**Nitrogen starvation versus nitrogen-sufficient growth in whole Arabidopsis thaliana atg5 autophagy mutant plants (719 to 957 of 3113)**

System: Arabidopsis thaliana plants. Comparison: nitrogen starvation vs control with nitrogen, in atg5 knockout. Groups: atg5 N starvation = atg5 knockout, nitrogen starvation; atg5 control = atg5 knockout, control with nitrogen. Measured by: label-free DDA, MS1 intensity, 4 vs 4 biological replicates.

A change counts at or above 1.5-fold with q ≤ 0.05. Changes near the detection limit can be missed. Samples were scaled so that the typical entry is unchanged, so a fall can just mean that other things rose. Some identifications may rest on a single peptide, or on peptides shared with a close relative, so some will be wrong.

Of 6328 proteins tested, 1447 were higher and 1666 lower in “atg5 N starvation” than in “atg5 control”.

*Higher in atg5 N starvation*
DDB1- and CUL4-associated factor homolog 1 (DCAF1) [Q9M086]: 4.1x, 4/4 agree; Succinate dehydrogenase subunit 7B, mitochondrial (SDH7B) [Q3E870]: 4x, 3/3 agree; Beta-glucosidase 21 (BGLU21) [Q9C525]: 4x, 4/4 agree; ABC transporter G family member 34 (ABCG34) [Q7PC87]: 4x, 4/4 agree; Sucrose transport protein SUC1 (SUC1) [Q39232]: 4x, 4/4 agree; Peroxynitrite isomerase Rv2717c (At1g79260) [O64527]: 4x, 4/4 agree; Bulb-type lectin domain-containing protein (At5g18470) [AT5G18470]: 4x, 4/4 agree; AT3G54200.1: 3.9x, 4/4 agree; Lipase-like PAD4 (PAD4) [Q9S745]: 3.9x, 4/4 agree; UDP-glycosyltransferase 72B3 (UGT72B3) [Q9LNI1]: 3.9x, 4/4 agree; Myosin-binding protein 1 (MYOB1) [F4HXQ7]: 3.9x, 4/4 agree; Low-temperature-induced 78 kDa protein (RD29A) [Q06738]: 3.9x, 4/4 agree; Diphosphomevalonate decarboxylase MVD2, peroxisomal (MVD2) [F4JCU3]: 3.9x, 4/4 agree; Putative WEB family protein At1g65010, chloroplastic (At1g65010) [F4I8B9]: 3.9x, 4/4 agree; Haloacid dehalogenase-like hydrolase domain-containing protein Sgpp (SGPP) [Q9ZVJ5]: 3.9x, 4/4 agree; Probable protein phosphatase 2C 9 (At1g22280) [Q9LME4]: 3.9x, 4/4 agree; Acireductone dioxygenase 1 (ARD1) [O48707]: 3.9x, 4/4 agree; Serine/threonine-protein kinase Nek5 (NEK5) [Q0WPH8]: 3.9x, 4/4 agree; Flavin-containing monooxygenase FMO GS-OX4 (FMOGS-OX4) [Q93Y23]: 3.9x, 4/4 agree; Beta-galactosidase 3 (BGAL3) [Q9SCV9]: 3.9x, 4/4 agree; AT1G70490.2: 3.8x, 4/4 agree; Uncharacterized protein At4g11270 (At4g11270) [AT4G11270]: 3.8x, 4/4 agree; ABC transporter C family member 4 (ABCC4) [Q7DM58]: 3.8x, 4/4 agree; Glutathione S-transferase F11 (GSTF11) [Q96324]: 3.8x, 4/4 agree; Flavonol synthase 3 (FLS3) [Q9FFQ5]: 3.8x, 4/4 agree; Early nodulin-like protein 9 (ENODL9) [Q9LJU1]: 3.8x, 4/4 agree; Autophagy-related protein 18h (ATG18H) [Q8H1Q5]: 3.8x, 4/4 agree.
Putative ribosomal protein L6 (At2g18400) [AT2G18400]: 3.7x, 4/4 agree; NADPH--cytochrome P450 reductase 2 (ATR2) [Q9SUM3]: 3.7x, 4/4 agree; CASP-like protein 1D1 (At4g15610) [Q9FE29]: 3.7x, 4/4 agree; Serine/threonine-protein phosphatase PP1 isozyme 5 (TOPP5) [P48485]: 3.7x, 4/4 agree; Beta-glucosidase 23 (BGLU23) [Q9SR37]: 3.7x, 4/4 agree; Methylesterase 7 (MES7) [O80472]: 3.7x, 4/4 agree; Protein AIG2 A (AIG2A) [P54121]: 3.7x, 4/4 agree; cytoplasmic tRNA export protein (At2g40730) [AT2G40730]: 3.7x, 4/4 agree; Beta-amylase 5 (BAM5) [P25853]: 3.7x, 4/4 agree; 23.5 kDa heat shock protein, mitochondrial (HSP23.5) [Q9FGM9]: 3.7x, 4/4 agree; NAD(P)-binding Rossmann-fold superfamily protein (At4g23420) [AT4G23420]: 3.7x, 4/4 agree; Flavin-containing monooxygenase FMO GS-OX5 (FMOGS-OX5) [A8MRX0]: 3.7x, 4/4 agree; Calmodulin-binding transcription activator 5 (CAMTA5) [O23463]: 3.6x, 4/4 agree; Probable caffeoyl-CoA O-methyltransferase At4g26220 (At4g26220) [Q9C5D7]: 3.6x, 4/4 agree; Disease resistance protein (At1g27170) [AT1G27170]: 3.6x, 4/4 agree; Serine carboxypeptidase-like 21 (SCPL21) [Q9LSV8]: 3.6x, 2/2 agree; COUMARIN SYNTHASE (At1g28680) [AT1G28680]: 3.6x, 4/4 agree; Protein NRT1/ PTR FAMILY 8.1 (NPF8.1) [Q9M390]: 3.6x, 4/4 agree; Sucrose synthase 4 (SUS4) [Q9LXL5]: 3.6x, 4/4 agree; 16 kDa phloem protein 2 (PP16-2) [Q9C8S6]: 3.6x, 4/4 agree; BAHD acyltransferase At5g47980 (BAHD1) [Q9FI40]: 3.6x, 4/4 agree; Cytochrome P450 89A9 (CYP89A9) [Q9SRQ1]: 3.6x, 4/4 agree; tRNA ligase 1 (RNL) [Q0WL81]: 3.6x, 4/4 agree; Internal alternative NAD(P)H-ubiquinone oxidoreductase A1, mitochondrial (NDA1) [Q8GWA1]: 3.6x, 4/4 agree; Indole-3-acetaldehyde oxidase (AAO1) [Q7G193]: 3.5x, 4/4 agree; Formiminotransferase cyclodeaminase-like protein (FTCD-L) [Q9SKT4]: 3.5x, 4/4 agree; Disease resistance protein (TIR-NBS-LRR class) family (At5g45210) [AT5G45210]: 3.5x, 4/4 agree.
Ubiquinol oxidase 3, mitochondrial (AOX3) [Q8LEE7]: 3.5x, 4/4 agree; Nuclear transcription factor Y subunit B-2 (NFYB2) [Q9FGJ3]: 3.5x, 4/4 agree; Abscisic-aldehyde oxidase (AAO3) [Q7G9P4]: 3.5x, 4/4 agree; Jacalin-related lectin 34 (JAL34) [O04310]: 3.5x, 4/4 agree; AT3G07720.1: 3.5x, 4/4 agree; Fe2OG dioxygenase domain-containing protein (At1g35190) [AT1G35190]: 3.5x, 4/4 agree; AIG2-like protein D (AIG2LD) [A8MRP2]: 3.5x, 4/4 agree; Non-specific lipid transfer protein GPI-anchored 13 (LTPG13) [O64864]: 3.5x, 4/4 agree; Alanine-tRNA ligase (At2g45060) [AT2G45060]: 3.5x, 4/4 agree; Elicitor peptide 7 (PEP7) [P0C1T5]: 3.4x, 4/4 agree; Protein STICHEL-like 4 (At5g45720) [F4KEM0]: 3.4x, 4/4 agree; Cystine lyase CORI3 (CORI3) [Q9SUR6]: 3.4x, 4/4 agree; Probable serine/threonine-protein kinase WNK4 (WNK4) [Q9LVL5]: 3.4x, 4/4 agree; UDP-glucose 4-epimerase 4 (UGE4) [Q9C7W7]: 3.4x, 4/4 agree; Uncharacterized protein (At4g13180) [AT4G13180]: 3.4x, 4/4 agree; 2-oxoadipate dioxygenase/decarboxylase (At1g27030) [AT1G27030]: 3.4x, 4/4 agree; Probable LRR receptor-like serine/threonine-protein kinase At1g56140 (At1g56140) [C0LGH3]: 3.4x, 4/4 agree; Cytochrome P450 71B3 (CYP71B3) [O65785]: 3.4x, 4/4 agree; AT5G46870.2: 3.4x, 4/4 agree; Thiamine pyrophosphokinase 1 (TPK1) [B9DGU7]: 3.4x, 4/4 agree; Probable NAD(P)H dehydrogenase (quinone) FQR1-like 2 (At4g36750) [O23207]: 3.4x, 4/4 agree; Thiosulfate sulfurtransferase 18 (STR18) [Q9FKW8]: 3.4x, 4/4 agree; Geranylgeranyl transferase type-1 subunit beta (GGB) [O80642]: 3.4x, 4/4 agree; AT-hook motif nuclear-localized protein 23 (AHL23) [O23620]: 3.4x, 4/4 agree; EXINE FORMATION DEFECTIVE (AT3G54150.1): 3.4x, 3/3 agree; Flavin-containing monooxygenase FMO GS-OX-like 2 (At1g12200) [Q9FWW9]: 3.4x, 4/4 agree; Gamma-tubulin complex component 2 (GCP2) [Q9C5H9]: 3.4x, 4/4 agree.
WRKY transcription factor 1 (WRKY1) [Q9SI37]: 3.4x, 4/4 agree; Mitochondrial uncoupling protein 5 (PUMP5) [Q9SJY5]: 3.4x, 2/2 agree; Nudix hydrolase 26, chloroplastic (NUDT26) [Q9CAF2]: 3.3x, 4/4 agree; UDP-glucuronic acid decarboxylase 6 (UXS6) [Q9ZV36]: 3.3x, 4/4 agree; Acid phosphatase (At4g29270) [AT4G29270]: 3.3x, 4/4 agree; Shikimate O-hydroxycinnamoyltransferase (HST) [Q9FI78]: 3.3x, 4/4 agree; NPL4-like protein 1 (At3g63000) [Q9LYC2]: 3.3x, 4/4 agree; Histone-lysine N-methyltransferase ASHR2 (ASHR2) [Q9ZUM9]: 3.3x, 4/4 agree; Cysteine protease XCP2 (XCP2) [Q9LM66]: 3.3x, 4/4 agree; Amidophosphoribosyltransferase 1, chloroplastic (ASE1) [Q9SI61]: 3.3x, 4/4 agree; Secretory carrier-associated membrane protein 3 (SCAMP3) [Q9M5P2]: 3.3x, 4/4 agree; 16 kDa phloem protein 1 (PP16-1) [Q9M2T2]: 3.3x, 4/4 agree; (thale cress) hypothetical protein (At5g53310) [AT5G53310]: 3.3x, 4/4 agree; Indole-3-acetic acid-amido synthetase GH3.17 (GH3.17) [Q9FZ87]: 3.3x, 4/4 agree; Protein kinase superfamily protein (At1g48210) [AT1G48210]: 3.3x, 4/4 agree; Adenine nucleotide alpha hydrolases-like superfamily protein (At2g47710) [AT2G47710]: 3.3x, 4/4 agree; Agmatine coumaroyltransferase (ACT) [Q9FNP9]: 3.3x, 4/4 agree; (thale cress) hypothetical protein (At5g20550) [AT5G20550]: 3.3x, 4/4 agree; MD-2-related lipid recognition domain-containing protein / ML domain-containing protein (At3g11780) [AT3G11780]: 3.3x, 4/4 agree; ABC transporter G family member 35 (ABCG35) [Q7PC86]: 3.3x, 4/4 agree; UDP-glycosyltransferase 72B1 (UGT72B1) [Q9M156]: 3.2x, 4/4 agree; Plasma membrane-associated cation-binding protein 1 (PCAP1) [Q96262]: 3.2x, 4/4 agree; Peptidase A1 domain-containing protein (At3g02740) [AT3G02740]: 3.2x, 4/4 agree; Glutathione S-transferase U24 (GSTU24) [Q9SHH6]: 3.2x, 4/4 agree; Glutathione S-transferase U7 (GSTU7) [Q9ZW24]: 3.2x, 4/4 agree; Cytochrome b561 and DOMON domain-containing protein At3g25290 (At3g25290) [Q9LSE7]: 3.2x, 4/4 agree; AT3G07090 protein (At3g07090) [AT3G07090]: 3.2x, 4/4 agree.
Cytosolic IMP-GMP specific 5-nucleotidase, putative (At1g75210) [AT1G75210]: 3.2x, 4/4 agree; Protein IQ-DOMAIN 14 (IQD14) [Q8LPG9]: 3.2x, 4/4 agree; Uncharacterized GPI-anchored protein At3g06035 (At3g06035) [Q84MC0]: 3.2x, 4/4 agree; Cytochrome P450 705A5 (CYP705A5) [Q9FI39]: 3.2x, 4/4 agree; PX domain-containing protein EREL1 (EREL1) [F4JTJ2]: 3.2x, 4/4 agree; (thale cress) hypothetical protein (At5g14710) [AT5G14710]: 3.2x, 4/4 agree; Tubulin-folding cofactor C (TFCC) [Q9SMR2]: 3.1x, 4/4 agree; Beta-D-glucopyranosyl abscisate beta-glucosidase (BGLU18) [Q9SE50]: 3.1x, 4/4 agree; Monolignol oxidoreductase AtBBE-like 15 (MEE23) [O64743]: 3.1x, 4/4 agree; Peroxidase 53 (PER53) [Q42578]: 3.1x, 4/4 agree; Outer envelope protein 61 (OEP61) [B7ZWR6]: 3.1x, 4/4 agree.

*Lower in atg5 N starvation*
Eukaryotic translation initiation factor 4B3 (EIF4B3) [Q9SZP8]: 7.1x, 4/4 agree; F13K23.8 protein (At1g12830) [AT1G12830]: 7.1x, 3/3 agree; Chloroplast stem-loop binding protein of 41 kDa b, chloroplastic (CSP41B) [Q9SA52]: 7.1x, 4/4 agree; Light-harvesting complex-like protein 3 isotype 1, chloroplastic (LIL3.1) [Q9SYX1]: 7.1x, 4/4 agree; Probable pectate lyase 1 (At1g04680) [Q940Q1]: 7.1x, 3/3 agree; Expansin-A11 (EXPA11) [Q9LNU3]: 7x, 4/4 agree; Nucleolar-like protein (At3g57780) [AT3G57780]: 7x, 4/4 agree; EP1-like glycoprotein 2 (At1g78830) [Q9ZVA2]: 7x, 4/4 agree; UBP1-associated protein 2C (UBA2C) [Q9LKA4]: 7x, 4/4 agree; 2-isopropylmalate synthase 2, chloroplastic (IPMS2) [Q9C550]: 7x, 4/4 agree; 3-ketoacyl-CoA synthase 10 (FDH) [Q570B4]: 6.9x, 4/4 agree; CDK5RAP1-like protein (At4g36390) [Q8H0V1]: 6.9x, 4/4 agree; S1 RNA-binding ribosomal protein 1 (AT3G23700.1): 6.9x, 4/4 agree; TFIIE-alpha 1 (At1g03280) [AT1G03280]: 6.9x, 2/2 agree; Lysine--tRNA ligase, cytoplasmic (At3g11710) [Q9ZPI1]: 6.9x, 4/4 agree; Germin-like protein subfamily 1 member 7 (At3g05950) [Q9SFF9]: 6.9x, 3/3 agree; indole-3-glycerol-phosphate synthase (At5g48220) [AT5G48220]: 6.9x, 4/4 agree; Uroporphyrinogen decarboxylase 2, chloroplastic (HEME2) [O22886]: 6.9x, 4/4 agree; Small ribosomal subunit protein uS10c (RPS10) [Q9LK61]: 6.9x, 4/4 agree.
Large ribosomal subunit protein bL20c (rpl20) [P56794]: 6.9x, 4/4 agree; Endochitinase At2g43610 (At2g43610) [O22842]: 6.9x, 4/4 agree; Signal recognition particle 43 kDa protein, chloroplastic (CAO) [O22265]: 6.8x, 4/4 agree; Protochlorophyllide reductase B, chloroplastic (PORB) [P21218]: 6.8x, 4/4 agree; Glutathione S-transferase U1 (GSTU1) [Q9ZW30]: 6.8x, 4/4 agree; AT5G64420.1: 6.7x, 4/4 agree; Protein PIGMENT DEFECTIVE 338, chloroplastic (PDE338) [Q9M9H4]: 6.7x, 4/4 agree; plastid transcriptionally active 18 (AT2G32180.1): 6.7x, 4/4 agree; Protein YCF54, chloroplastic (YCF54) [Q9LVM3]: 6.7x, 4/4 agree; Serine/arginine-rich-splicing factor SR34 (SR34) [O22315]: 6.6x, 4/4 agree; Beta-galactosidase 1 (BGAL1) [Q9SCW1]: 6.6x, 4/4 agree; Initiation factor 4F subunit (DUF1350) (At3g43540) [AT3G43540]: 6.6x, 2/2 agree; AT2G17320 protein (At2g17320) [AT2G17320]: 6.5x, 4/4 agree; Magnesium-chelatase subunit ChlD, chloroplastic (CHLD) [Q9SJE1]: 6.5x, 4/4 agree; Protein SLOW WALKER 1 (SWA1) [O82266]: 6.5x, 4/4 agree; Magnesium protoporphyrin IX methyltransferase, chloroplastic (CHLM) [Q9SW18]: 6.5x, 4/4 agree; Serine/threonine-protein phosphatase 7 (PP7) [Q9FN02]: 6.4x, 2/2 agree; Glutaredoxin-C5, chloroplastic (GRXC5) [Q8GWS0]: 6.4x, 3/3 agree; Protein PLASTID TRANSCRIPTIONALLY ACTIVE 10 (PTAC10) [F4JF21]: 6.4x, 4/4 agree.
Thioredoxin-like protein CXXS1 (CXXS1) [Q8LDI5]: 6.4x, 4/4 agree; Protein IQ-DOMAIN 32 (IQD32) [Q9FXI5]: 6.3x, 4/4 agree; Polyprotein of EF-Ts, chloroplastic (PETs) [Q9SZD6]: 6.3x, 4/4 agree; pEARLI1-like lipid transfer protein 2 (At4g12490) [Q9SU34]: 6.3x, 4/4 agree; Small ribosomal subunit protein uS2c (rps2) [P56797]: 6.3x, 4/4 agree; Beta-1,3-glucanase-like protein (At5g42720) [AT5G42720]: 6.3x, 4/4 agree; Glutamyl-tRNA reductase 1, chloroplastic (HEMA1) [P42804]: 6.2x, 3/3 agree; Putative H/ACA ribonucleoprotein complex subunit 1-like protein 1 (At3g03920) [Q8VZT0]: 6.2x, 4/4 agree; Threonine--tRNA ligase, mitochondrial 1 (THRRS) [O04630]: 6.2x, 4/4 agree; PHD finger protein ALFIN-LIKE 3 (AL3) [Q9M2B4]: 6.2x, 3/3 agree; Pentatricopeptide repeat-containing protein At1g10270 (GRP23) [Q9SY69]: 6.2x, 3/3 agree; Putative chloroplast RNA binding protein (At2g35410) [AT2G35410]: 6.2x, 4/4 agree; Cellulose synthase-like protein B4 (CSLB4) [O80891]: 6.2x, 4/4 agree; Calvin cycle protein CP12-2, chloroplastic (CP12-2) [Q9LZP9]: 6.2x, 4/4 agree; Uncharacterized protein At5g24690 (At5g24690) [AT5G24690]: 6.2x, 4/4 agree; Large ribosomal subunit protein uL22c (rpl22) [P56795]: 6.2x, 4/4 agree; tRNA methyltransferase 2a (At3g21300) [AT3G21300]: 6.1x, 4/4 agree; 4-hydroxy-3-methylbut-2-en-1-yl diphosphate synthase (ferredoxin), chloroplastic (ISPG) [F4K0E8]: 6.1x, 4/4 agree; Tropinone reductase homolog At2g29290 (At2g29290) [Q9ZW13]: 6.1x, 4/4 agree.
1,4-dihydroxy-2-naphthoyl-CoA synthase, peroxisomal (MENB) [Q8GYN9]: 6.1x, 4/4 agree; Arabinogalactan O-methyltransferase 1 (AGM1) [Q9C7F9]: 6.1x, 4/4 agree; Ankyrin repeat domain-containing protein EMB506, chloroplastic (EMB506) [Q9SQK3]: 6x, 4/4 agree; Sedoheptulose-1,7-bisphosphatase, chloroplastic (At3g55800) [P46283]: 6x, 4/4 agree; Protein TEEBE (TEB) [O22940]: 6x, 4/4 agree; La-related protein 1A (LARP1A) [Q940X9]: 6x, 4/4 agree; Geranylgeranyl diphosphate reductase, chloroplastic (CHLP) [Q9CA67]: 5.9x, 4/4 agree; Transcription initiation factor TFIID subunit 6 (TAF6) [Q9MAU3]: 5.9x, 2/2 agree; Small ribosomal subunit protein bS6c (RPS6) [Q8VY91]: 5.9x, 4/4 agree; Large ribosomal subunit protein uL23cz/uL23cy (rpl23-A) [P61845]: 5.9x, 4/4 agree; Peptide methionine sulfoxide reductase B1, chloroplastic (MSRB1) [Q9C8M2]: 5.9x, 4/4 agree; 5'-adenylylsulfate reductase 2, chloroplastic (APR2) [P92981]: 5.9x, 4/4 agree; ATP synthase epsilon chain, chloroplastic (atpE) [P09468]: 5.8x, 4/4 agree; P-loop containing nucleoside triphosphate hydrolases superfamily protein (At3g19740) [AT3G19740]: 5.8x, 4/4 agree; Pentatricopeptide repeat-containing protein At3g61520, mitochondrial (At3g61520) [Q9M316]: 5.8x, 4/4 agree; Glucose-6-phosphate 1-dehydrogenase 3, chloroplastic (G6PD3) [Q8L743]: 5.8x, 4/4 agree; AT3g29240/MXO21_9 (At3g29240) [AT3G29240]: 5.8x, 2/2 agree; ATP synthase subunit delta, chloroplastic (ATPD) [Q9SSS9]: 5.7x, 4/4 agree; ATP synthase gamma chain 1, chloroplastic (ATPC1) [Q01908]: 5.7x, 4/4 agree.
EP1-like glycoprotein 3 (At1g78850) [Q9ZVA4]: 5.7x, 4/4 agree; Ribosome production factor 2 homolog (At3g23620) [Q9LUG5]: 5.7x, 4/4 agree; Polyadenylate-binding protein RBP47B (RBP47B) [Q0WW84]: 5.7x, 4/4 agree; Germin-like protein subfamily 3 member 3 (GER3) [P94072]: 5.7x, 4/4 agree; Protein SPIRAL1 (SPR1) [Q9SJW3]: 5.6x, 3/3 agree; Phospholipase A I (PLA1) [F4HX15]: 5.6x, 4/4 agree; homolog of nucleolar protein NOP56 (At1g56110) [AT1G56110]: 5.6x, 4/4 agree; Cytosolic sulfotransferase 11 (SOT11) [Q8RV79]: 5.6x, 4/4 agree; Uroporphyrinogen decarboxylase 1, chloroplastic (HEME1) [Q93ZB6]: 5.6x, 4/4 agree; RNA-binding (RRM/RBD/RNP motifs) family protein (At2g44710) [AT2G44710]: 5.6x, 4/4 agree; ATPase GET3B (GET3B) [A1L4Y1]: 5.6x, 4/4 agree; Thylakoid lumenal 17.9 kDa protein, chloroplastic (At4g24930) [Q9SW33]: 5.6x, 4/4 agree; AT5G50460.1: 5.6x, 4/4 agree; H/ACA ribonucleoprotein complex subunit 4 (CBF5) [Q9LD90]: 5.6x, 4/4 agree; PP2CA interacting RING finger protein 1 (At2g35330) [AT2G35330]: 5.6x, 2/2 agree; Cytochrome P450 71B28 (CYP71B28) [Q9SAE3]: 5.6x, 4/4 agree; AT5G26260.1: 5.5x, 4/4 agree; H/ACA ribonucleoprotein complex subunit 3-like protein (At2g20490) [Q93XX8]: 5.5x, 4/4 agree; Trigger factor-like protein TIG, Chloroplastic (TIG) [Q8S9L5]: 5.5x, 4/4 agree.
Rubisco accumulation factor 1.2, chloroplastic (RAF1.2) [Q9SR19]: 5.5x, 4/4 agree; Nucleoid-associated protein At4g30620, chloroplastic (At4g30620) [Q9M098]: 5.5x, 4/4 agree; protein-synthesizing GTPase (At4g18330) [AT4G18330]: 5.5x, 4/4 agree; Peptidyl-prolyl cis-trans isomerase FKBP19, chloroplastic (FKBP19) [Q9LYR5]: 5.5x, 4/4 agree; Peptide chain release factor PrfB1, chloroplastic (PRFB1) [Q9LVY0]: 5.4x, 4/4 agree; Aspartokinase 2, chloroplastic (AK2) [O23653]: 5.4x, 4/4 agree; Glutamate--tRNA ligase, chloroplastic/mitochondrial (OVA3) [Q9FEA2]: 5.4x, 4/4 agree; Pentatricopeptide repeat-containing protein At5g46580, chloroplastic (At5g46580) [Q9LS25]: 5.4x, 4/4 agree; Protein TORMOZ EMBRYO DEFECTIVE (TOZ) [Q9LFE2]: 5.4x, 4/4 agree; Large ribosomal subunit protein bL33c (rpl33) [P56796]: 5.4x, 4/4 agree; Large ribosomal subunit protein bL28c (RPL28) [O22795]: 5.4x, 4/4 agree; Rab3 GTPase-activating protein catalytic subunit (At5g58510) [AT5G58510]: 5.3x, 2/2 agree; Translation initiation factor eIF2B subunit delta (At5g38640) [AT5G38640]: 5.3x, 4/4 agree; Magnesium-chelatase subunit ChlI-1, chloroplastic (CHLI1) [P16127]: 5.3x, 4/4 agree; Purple acid phosphatase 18 (PAP18) [Q9LJU7]: 5.3x, 4/4 agree; (thale cress) hypothetical protein (At2g25670) [AT2G25670]: 5.3x, 4/4 agree; Suppressor of mec-8 and unc-52 protein homolog 1 (SMU1) [Q8W117]: 5.3x, 4/4 agree; Ribulose bisphosphate carboxylase/oxygenase activase, chloroplastic (RCA) [P10896]: 5.3x, 4/4 agree; DEAD-box ATP-dependent RNA helicase 37 (RH37) [Q84W89]: 5.2x, 4/4 agree.
Subtilisin-like protease SBT5.4 (SBT5.4) [F4JXC5]: 5.2x, 4/4 agree; N-terminal acetyltransferase A complex catalytic subunit NAA10 (NAA10) [Q9FKI4]: 5.2x, 4/4 agree; Thylakoid lumenal 17.4 kDa protein, chloroplastic (TL17) [P81760]: 5.2x, 4/4 agree; Phosphatidylinositol 3,4,5-trisphosphate 3-phosphatase and protein-tyrosine-phosphatase PTEN2A (PTEN2A) [Q9LT75]: 5.2x, 4/4 agree; Subtilisin-like protease SBT1.2 (SBT1.2) [O64495]: 5.2x, 2/2 agree; Mitogen-activated protein kinase kinase kinase 9 (MEKK2) [O81472]: 5.2x, 3/3 agree.